**Chlorocebus sabaeus PSMD1 (26S proteasome non-ATPase regulatory subunit 1)**

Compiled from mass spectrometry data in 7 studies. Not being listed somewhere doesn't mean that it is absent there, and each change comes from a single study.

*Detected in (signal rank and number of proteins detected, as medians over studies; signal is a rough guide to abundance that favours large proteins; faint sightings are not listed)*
* Vero E6 cells [#400 of 5100 (2 studies, 200 to 610)]
* Vero E6 cells (Chlorocebus sabaeus with Severe acute respiratory syndrome coronavirus 2) [#390 of 2900 (6 studies, 220 to 890)]
* COS-7 cells [#900 of 7900 (1 study)]